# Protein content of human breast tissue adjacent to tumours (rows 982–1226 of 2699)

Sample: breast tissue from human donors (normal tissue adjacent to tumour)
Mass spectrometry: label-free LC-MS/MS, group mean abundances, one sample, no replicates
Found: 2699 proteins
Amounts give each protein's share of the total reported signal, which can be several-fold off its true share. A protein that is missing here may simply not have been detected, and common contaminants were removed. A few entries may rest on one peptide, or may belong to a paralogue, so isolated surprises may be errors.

rank,gene_name,protein_name,share (ppm)
982,PHPT1,14 kDa phosphohistidine phosphatase,24
983,STIP1,Stress-induced-phosphoprotein 1,24
984,USP14,Ubiquitin carboxyl-terminal hydrolase 14,24
985,PTGR1,Prostaglandin reductase 1,24
986,STEAP4,Metalloreductase STEAP4,24
987,PLCH1,"1-phosphatidylinositol 4,5-bisphosphate phosphodiesterase eta-1",23
988,RPL35A,Large ribosomal subunit protein eL33,23
989,NSF,Vesicle-fusing ATPase,23
990,MBOAT7,Membrane-bound acylglycerophosphatidylinositol O-acyltransferase MBOAT7,23
991,SAA2-SAA4,SAA2-SAA4 readthrough,23
992,COPS5,COP9 signalosome complex subunit 5,23
993,FCGRT,IgG receptor FcRn large subunit p51,23
994,A0A590UK80,RRM domain-containing protein,23
995,HNRNPA0,Heterogeneous nuclear ribonucleoprotein A0,23
996,EIF4A2,Eukaryotic initiation factor 4A-II,23
997,CTNNA1,Catenin alpha-1,23
998,AIMP1,Aminoacyl tRNA synthase complex-interacting multifunctional protein 1,23
999,GAA,Lysosomal alpha-glucosidase,23
1000,NUMA1,Nuclear mitotic apparatus protein 1,23
1001,LONP1,"Lon protease homolog, mitochondrial",23
1002,TEX10,Testis-expressed protein 10,23
1003,HMGB1,High mobility group protein B1,23
1004,PSMC2,26S proteasome regulatory subunit 7,23
1005,RPL31,60S ribosomal protein L31,23
1006,GBP1,Guanylate-binding protein 1,23
1007,FBL,rRNA 2'-O-methyltransferase fibrillarin,23
1008,BANF1,Barrier-to-autointegration factor,23
1009,CDH13,Cadherin-13,23
1010,ERGIC1,Endoplasmic reticulum-Golgi intermediate compartment protein 1,23
1011,OLA1,Obg-like ATPase 1,22
1012,RPL18,Ribosomal protein L18,22
1013,HSPH1,Heat shock protein 105 kDa,22
1014,PSMA3,Proteasome subunit alpha type-3,22
1015,HNRNPR,Heterogeneous nuclear ribonucleoprotein R,22
1016,NHERF1,Na(+)/H(+) exchange regulatory cofactor NHE-RF1,22
1017,NARS1,"Asparagine--tRNA ligase, cytoplasmic",22
1018,PLIN2,Perilipin-2,22
1019,GART,Trifunctional purine biosynthetic protein adenosine-3,22
1020,EIF5B,Eukaryotic translation initiation factor 5B,22
1021,TMOD3,Tropomodulin-3,22
1022,MACROD1,Mono-ADP ribosylhydrolase 1,22
1023,GLOD4,Glyoxalase domain-containing protein 4,22
1024,SMU1,WD40 repeat-containing protein SMU1,22
1025,PSMC4,26S proteasome regulatory subunit 6B,22
1026,CYRIB,CYFIP-related Rac1 interactor B,22
1027,GNAS,GNAS complex locus,22
1028,PCBD1,Pterin-4-alpha-carbinolamine dehydratase,21
1029,AHSA1,Activator of 90 kDa heat shock protein ATPase homolog 1,21
1030,PDCD5,Programmed cell death protein 5,21
1031,CMBL,Carboxymethylenebutenolidase homolog,21
1032,HACD3,Very-long-chain (3R)-3-hydroxyacyl-CoA dehydratase 3,21
1033,OSTC,Oligosaccharyltransferase complex subunit OSTC,21
1034,ITGB5,Integrin beta-5,21
1035,KIF5B,Kinesin-1 heavy chain,21
1036,NOLC1,Nucleolar and coiled-body phosphoprotein 1,21
1037,SCGB1D2,Secretoglobin family 1D member 2,21
1038,ALDH1B1,"Aldehyde dehydrogenase X, mitochondrial",21
1039,STAT3,Signal transducer and activator of transcription,21
1040,TM9SF3,Transmembrane 9 superfamily member 3,21
1041,IFI16,Gamma-interferon-inducible protein 16,21
1042,EIF3A,Eukaryotic translation initiation factor 3 subunit A,21
1043,TECR,very-long-chain enoyl-CoA reductase,21
1044,CD44,CD44 antigen,21
1045,PGRMC1,Membrane-associated progesterone receptor component 1,21
1046,CCAR2,Cell cycle and apoptosis regulator protein 2,21
1047,SHMT1,"Serine hydroxymethyltransferase, cytosolic",21
1048,ISOC2,Isochorismatase domain-containing protein 2,21
1049,METTL7A,Methyltransferase like 7A,21
1050,RPL8,Large ribosomal subunit protein uL2,21
1051,USP5,Ubiquitin carboxyl-terminal hydrolase 5,21
1052,A0A1W2PRB8,Cofactor required for Sp1 transcriptional activation subunit 6,21
1053,PPP1R14A,Protein phosphatase 1 regulatory subunit 14A,21
1054,GSPT1,Eukaryotic peptide chain release factor GTP-binding subunit ERF3A,21
1055,ARF6,ADP-ribosylation factor 6,21
1056,OXSR1,Serine/threonine-protein kinase OSR1,21
1057,TNPO1,Transportin-1,21
1058,MAPK3,Mitogen-activated protein kinase 3,21
1059,HPR,Haptoglobin-related protein,21
1060,POGLUT3,Protein O-glucosyltransferase 3,21
1061,AKR7A2,Aflatoxin B1 aldehyde reductase member 2,21
1062,CHD4,DNA helicase,21
1063,PSMD5,26S proteasome non-ATPase regulatory subunit 5,20
1064,CD5L,CD5 antigen-like,20
1065,IAH1,Isoamyl acetate-hydrolyzing esterase 1 homolog,20
1066,HEXB,Beta-hexosaminidase subunit beta,20
1067,PPP2R2A,Serine/threonine-protein phosphatase 2A 55 kDa regulatory subunit B alpha isoform,20
1068,SRI,Sorcin,20
1069,FBP1,"Fructose-1,6-bisphosphatase 1",20
1070,SF3B6,Splicing factor 3B subunit 6,20
1071,GNG12,Guanine nucleotide-binding protein G(I)/G(S)/G(O) subunit gamma-12,20
1072,ACAA1,"3-ketoacyl-CoA thiolase, peroxisomal",20
1073,SCARB2,Lysosome membrane protein 2,20
1074,FAF2,FAS-associated factor 2,20
1075,TRAPPC3,Trafficking protein particle complex subunit 3,20
1076,AK3,"GTP:AMP phosphotransferase AK3, mitochondrial",20
1077,IGKV2D-24,Probable non-functional immunoglobulin kappa variable 2D-24,20
1078,YWHAH,14-3-3 protein eta,20
1079,LRPAP1,Alpha-2-macroglobulin receptor-associated protein,20
1080,IGHG4,Immunoglobulin heavy constant gamma 4,20
1081,LPP,Lipoma-preferred partner,20
1082,PADI2,Protein-arginine deiminase type-2,20
1083,FDPS,Farnesyl pyrophosphate synthase,20
1084,RPA2,Replication protein A 32 kDa subunit,20
1085,TSN,Translin,20
1086,TMED7,Transmembrane emp24 domain-containing protein 7,20
1087,METAP1,Methionine aminopeptidase 1,20
1088,COPG1,Coatomer subunit gamma-1,20
1089,VPS26A,Vacuolar protein sorting-associated protein 26A,20
1090,LMAN1,Protein ERGIC-53,20
1091,TRIM25,E3 ubiquitin/ISG15 ligase TRIM25,19
1092,ACSL3,Fatty acid CoA ligase Acsl3,19
1093,ATP5F1E,"ATP synthase F(1) complex subunit epsilon, mitochondrial",19
1094,COL3A1,Collagen alpha-1(III) chain,19
1095,VAPB,Vesicle-associated membrane protein-associated protein B/C,19
1096,MX1,Interferon-induced GTP-binding protein Mx1,19
1097,SYNM,Synemin,19
1098,GLUL,Glutamine synthetase,19
1099,RMDN3,Regulator of microtubule dynamics protein 3,19
1100,PCBP3,Poly(rC)-binding protein 3,19
1101,VAMP3,Vesicle-associated membrane protein 3,19
1102,ABCE1,ATP-binding cassette sub-family E member 1,19
1103,PALLD,Palladin,19
1104,ATP2A2,Sarcoplasmic/endoplasmic reticulum calcium ATPase 2,19
1105,UBA6,Ubiquitin-like modifier-activating enzyme 6,19
1106,QARS1,Glutamine--tRNA ligase,19
1107,UBE2I,Ubiquitin conjugating enzyme E2 I,19
1108,PLXNB2,Plexin-B2,19
1109,CPA3,Mast cell carboxypeptidase A,19
1110,NIBAN1,Protein Niban 1,19
1111,PEDS1-UBE2V1,HCG2044781,19
1112,CROT,Peroxisomal carnitine O-octanoyltransferase,19
1113,STXBP1,Syntaxin-binding protein 1,19
1114,RPRD1B,Regulation of nuclear pre-mRNA domain-containing protein 1B,19
1115,TJP1,Tight junction protein 1,19
1116,TMPO,"Lamina-associated polypeptide 2, isoform alpha",19
1117,K7N7A8,Ubiquitin carboxyl-terminal hydrolase MINDY,19
1118,AGPAT1,1-acyl-sn-glycerol-3-phosphate acyltransferase alpha,19
1119,ARPC3,Actin-related protein 2/3 complex subunit 3,19
1120,TRIM28,Transcription intermediary factor 1-beta,19
1121,RARS1,"Arginine--tRNA ligase, cytoplasmic",19
1122,PYCR1,"Pyrroline-5-carboxylate reductase 1, mitochondrial",19
1123,NDUFV2,"NADH dehydrogenase [ubiquinone] flavoprotein 2, mitochondrial",19
1124,GGCT,Gamma-glutamylcyclotransferase,19
1125,NIPSNAP2,Protein NipSnap homolog 2,19
1126,MARS1,"Methionine--tRNA ligase, cytoplasmic",19
1127,UGGT1,UDP-glucose:glycoprotein glucosyltransferase 1,19
1128,PALM,Paralemmin-1,19
1129,NSFL1C,NSFL1 cofactor p47,19
1130,GOLGA2,Golgin A2,19
1131,LANCL1,Glutathione S-transferase LANCL1,19
1132,PAFAH1B3,Platelet-activating factor acetylhydrolase IB subunit alpha1,18
1133,PUF60,Poly(U)-binding-splicing factor PUF60,18
1134,AGR2,Anterior gradient protein 2 homolog,18
1135,RTCB,RNA-splicing ligase RtcB homolog,18
1136,EPCAM,Epithelial cell adhesion molecule,18
1137,BCAM,Basal cell adhesion molecule,18
1138,REEP5,Receptor expression-enhancing protein 5,18
1139,ACADS,"Short-chain specific acyl-CoA dehydrogenase, mitochondrial",18
1140,IGHV3-49,Immunoglobulin heavy variable 3-49,18
1141,K7EMT4,NADH dehydrogenase [ubiquinone] 1 alpha subcomplex subunit 11,18
1142,BCAT2,Branched-chain-amino-acid aminotransferase,18
1143,RPL38,Large ribosomal subunit protein eL38,18
1144,MPC2,Mitochondrial pyruvate carrier 2,18
1145,HNRNPH2,Heterogeneous nuclear ribonucleoprotein H2,18
1146,HEATR1,HEAT repeat-containing protein 1,18
1147,SELENOT,Thioredoxin reductase-like selenoprotein T,18
1148,DDB1,DNA damage-binding protein 1,18
1149,LYPLA1,Acyl-protein thioesterase 1,18
1150,AP3D1,AP-3 complex subunit delta,18
1151,BSG,Basigin,18
1152,LIMS3,LIM and senescent cell antigen-like-containing domain protein,18
1153,TSNAX,Translin-associated protein X,18
1154,OPA1,"Dynamin-like 120 kDa protein, mitochondrial",18
1155,GMFB,Glia maturation factor beta,18
1156,EIF5,Eukaryotic translation initiation factor 5,18
1157,CORO1B,Coronin-1B,18
1158,CALU,Calumenin,18
1159,IVD,"Isovaleryl-CoA dehydrogenase, mitochondrial",18
1160,XPNPEP1,Xaa-Pro aminopeptidase 1,18
1161,RCC1,Regulator of chromosome condensation,18
1162,RPS23,Small ribosomal subunit protein uS12,18
1163,ACAD9,Acyl-CoA dehydrogenase family member 9,18
1164,RPL23,Large ribosomal subunit protein uL14,18
1165,SCCPDH,Saccharopine dehydrogenase-like oxidoreductase,17
1166,ERAP2,Endoplasmic reticulum aminopeptidase 2,17
1167,UQCC2,Ubiquinol-cytochrome c reductase complex assembly factor 2,17
1168,BDH2,Dehydrogenase/reductase SDR family member 6,17
1169,RBMX,"RNA-binding motif protein, X chromosome",17
1170,PDCD10,Programmed cell death protein 10,17
1171,ITGA1,Integrin alpha-1,17
1172,DSG2,Desmoglein-2,17
1173,NHLRC2,NHL repeat-containing protein 2,17
1174,PSMD7,26S proteasome non-ATPase regulatory subunit 7,17
1175,ARMT1,Damage-control phosphatase ARMT1,17
1176,NRAS,GTPase NRas,17
1177,MYO18A,Unconventional myosin-XVIIIa,17
1178,DFFA,DNA fragmentation factor subunit alpha,17
1179,CSNK2A1,Casein kinase II subunit alpha,17
1180,EIF3C,Eukaryotic translation initiation factor 3 subunit C,17
1181,GNPDA1,Glucosamine-6-phosphate isomerase,17
1182,YKT6,Synaptobrevin homolog YKT6,17
1183,PODN,Podocan,17
1184,THRAP3,Thyroid hormone receptor-associated protein 3,17
1185,MYADM,Myeloid-associated differentiation marker,17
1186,UPF1,Regulator of nonsense transcripts 1,17
1187,SLC27A1,Long-chain fatty acid transport protein 1,17
1188,CPQ,Carboxypeptidase Q,17
1189,EPS15,Epidermal growth factor receptor pathway substrate 15,17
1190,NPTN,Neuroplastin,17
1191,CHID1,Chitinase domain-containing protein 1,17
1192,OAS3,2'-5' oligoadenylate synthase,17
1193,GOT1,"Aspartate aminotransferase, cytoplasmic",17
1194,XPO1,Exportin-1,17
1195,PDCD4,Programmed cell death protein 4,17
1196,NUCB1,Nucleobindin-1,17
1197,FKBP4,Peptidyl-prolyl cis-trans isomerase FKBP4,17
1198,SPCS3,Signal peptidase complex subunit 3,17
1199,ATP6V1A,V-type proton ATPase catalytic subunit A,17
1200,ACOT13,Acyl-coenzyme A thioesterase 13,17
1201,RPS11,Small ribosomal subunit protein uS17,17
1202,KTN1,Kinectin,17
1203,SPARC,SPARC,17
1204,CPOX,"Oxygen-dependent coproporphyrinogen-III oxidase, mitochondrial",17
1205,BST1,ADP-ribosyl cyclase/cyclic ADP-ribose hydrolase,17
1206,SF3A2,Splicing factor 3A subunit 2,17
1207,CRTAP,Cartilage-associated protein,17
1208,TMTC3,Protein O-mannosyl-transferase TMTC3,17
1209,COX6C,Cytochrome c oxidase subunit 6C,17
1210,RECQL,ATP-dependent DNA helicase Q1,17
1211,SAFB,Scaffold attachment factor B1,16
1212,ACADM,"Medium-chain specific acyl-CoA dehydrogenase, mitochondrial",16
1213,RAB27B,Ras-related protein Rab-27B,16
1214,SUMO2,Small ubiquitin-related modifier 2,16
1215,ECHDC3,"Enoyl-CoA hydratase domain-containing protein 3, mitochondrial",16
1216,TIMM44,Mitochondrial import inner membrane translocase subunit TIM44,16
1217,NDUFA4,Cytochrome c oxidase subunit NDUFA4,16
1218,SAE1,SUMO-activating enzyme subunit 1,16
1219,AP3M1,AP-3 complex subunit mu-1,16
1220,NLN,"Neurolysin, mitochondrial",16
1221,UBE2Z,Ubiquitin-conjugating enzyme E2 Z,16
1222,HAGH,"Hydroxyacylglutathione hydrolase, mitochondrial",16
1223,SEPTIN6,Septin-6,16
1224,PTGIS,Prostacyclin synthase,16
1225,ACBD3,Golgi resident protein GCP60,16
1226,RBBP7,Histone-binding protein RBBP7,16